**Drosophila melanogaster Major facilitator superfamily (MFS) profile domain-containing protein (Dmel\CG15221)**

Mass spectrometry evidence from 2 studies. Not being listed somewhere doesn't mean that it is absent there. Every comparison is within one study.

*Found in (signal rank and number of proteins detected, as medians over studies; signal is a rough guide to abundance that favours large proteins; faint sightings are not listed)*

* larva — #1200 of 5000 (1 study)
* prepupa — #2900 of 6900 (1 study)

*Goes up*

* POLγ exonuclease-deficient mtDNA mutator vs tamas wild-type control — fat body of third instar Drosophila melanogaster larvae — 5.4× (n=4)